## Fatty acids, bile acids and xenobiotics in blood plasma of diabetic db/db mice during the light phase [1-140 of 280]

db/db mice lack a functional leptin receptor and develop obesity and type 2 diabetes-like hyperglycaemia. EDTA plasma from 10-month-old chow-fed males was collected at ZT5, during their rest phase. Anionic metabolites were profiled by untargeted reversed-phase UPLC-MS/MS in negative ion mode.

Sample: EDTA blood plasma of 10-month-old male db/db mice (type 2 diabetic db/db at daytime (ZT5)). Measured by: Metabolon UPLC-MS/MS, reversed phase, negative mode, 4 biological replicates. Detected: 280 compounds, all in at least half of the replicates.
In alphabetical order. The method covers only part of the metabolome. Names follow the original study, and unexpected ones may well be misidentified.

1,2,3-Benzenetriol sulfate: detected in 2 of 4; 1,5-Anhydroglucitol; 1-Methylhistidine; 12,13-DiHOME; 12-Dehydrocholic acid: detected in 2 of 4; 12-HEPE; 12-HETE; 12-HHTrE; 13-HODE or 9-HODE; 13-Methylmyristic acid; 14-HDoHE or 17-HDoHE.
15-HETE; 15-Methylpalmitic acid; 16-Hydroxypalmitic acid; 17-Methylstearic acid; 2'-Deoxyuridine; 2'-O-Methyluridine; 2-(4-Hydroxyphenyl)propionic acid; 2-Aminoadipic acid; 2-Aminooctanoic acid; 2-Aminophenol sulfate; 2-Furoylglycine.
2-Hydroxy-3-methylvaleric acid; 2-Hydroxydecanoic acid; 2-Hydroxyisocaproic acid; 2-Hydroxyisovaleric acid; 2-Hydroxyoctanoic acid; 2-Hydroxypalmitic acid; 2-Hydroxystearic acid; 2-Methylbutyrylglycine; 2-Methylcitric acid or Homocitric acid; 3,4-Methylene heptanoylglycine; 3-(3-Hydroxyphenyl)propionic acid.
3-(3-Hydroxyphenyl)propionic acid sulfate; 3-(4-Hydroxyphenyl)lactic acid; 3-(4-Hydroxyphenyl)propionic acid; 3-Acetylphenol sulfate; 3-Carboxy-4-methyl-5-pentyl-2-furanpropionic acid; 3-Dehydrocholic acid: detected in 3 of 4; 3-Hydroxy-2-ethylpropionic acid; 3-Hydroxybutyrylglycine; 3-Hydroxydecanoic acid; 3-Hydroxydodecanoic acid; 3-Hydroxyhexadecanoic acid.
3-Hydroxyhexanoic acid; 3-Hydroxyisovaleric acid; 3-Hydroxyoctanoic acid; 3-Hydroxypropylmercapturic acid; 3-Hydroxypyridine sulfate; 3-Hydroxysebacic acid; 3-Hydroxystearic acid; 3-Hydroxytetradecanoic acid; 3-Methoxycatechol sulfate; 3-Methyl-2-oxopentanoic acid; 3-Methylcatechol sulfate.
3-Methylhistidine; 3-Phenylpropanoic acid; 3-Phosphoglyceric acid; 4-Acetylphenol sulfate; 4-Allylphenol sulfate: detected in 2 of 4; 4-Ethylphenol glucuronide; 4-Ethylphenyl sulfate; 4-Hydroxybenzaldehyde: detected in 2 of 4; 4-Hydroxybenzoic acid: detected in 2 of 4; 4-Hydroxycinnamic acid; 4-Hydroxycinnamic acid sulfate.
4-Hydroxyhippuric acid; 4-Hydroxyphenylacetic acid sulfate; 4-Hydroxyphenylpyruvic acid; 4-Methoxyphenol sulfate; 4-Methyl-2-oxopentanoic acid; 4-Methylcatechol sulfate; 4-Pyridoxic acid; 4-Vinylguaiacol sulfate; 4-Vinylphenol sulfate; 5,6-Dihydrouridine; 5-Hydroxyhexanoic acid.
5-Hydroxyindoleacetic acid; 5-Methyluridine; 6-Hydroxyindole sulfate; 6-Oxopiperidine-2-carboxylic acid; 7-Ketodeoxycholic acid: detected in 3 of 4; 7alpha-Hydroxy-3-oxo-4-cholestenoic acid; 9,10-DiHOME; Aconitic acid; Adenosine; alpha-Muricholic acid: detected in 3 of 4; Arachidonic acid.
Azelaic acid; Benzoic acid; beta-Muricholic acid; Biopterin; Butyrylglycine; C-Glycosyltryptophan; Catechol sulfate; Cholic acid; Cinnamic acid; Cinnamoylglycine; Citric acid.
Corticosterone; Daidzein; Daidzein glucuronide; Daidzein sulfate; Deoxycholic acid; DHA; Dihydrocaffeic acid sulfate: detected in 3 of 4; Dihydroferulic acid; Dodecanedioic acid; Eicosanedioic acid; EPA.
Equol glucuronide; Equol sulfate; Ethyl glucuronide: detected in 3 of 4; FA 10:0; FA 12:0; FA 12:1; FA 12:1;DC; FA 12:2; FA 14:1; FA 16:1;DC; FA 16:2.
FA 16:3; FA 17:0; FA 17:1; FA 18:3; FA 19:1; FA 20:0; FA 20:1; FA 20:2; FA 20:3; FA 22:1; FA 22:2.
FA 22:3; FA 22:4; FA 22:5; FA 24:6; FA 6:0; FA 7:0; FA 8:0; FAD.

The list includes free, hydroxylated and dicarboxylic fatty acids, eicosanoids such as 12-HETE and 15-HETE, and both taurine-conjugated and unconjugated bile acids, including alpha- and beta-muricholic acids typical of mice. Soy isoflavones from the chow and gut-microbial phenolic sulfates are also detected.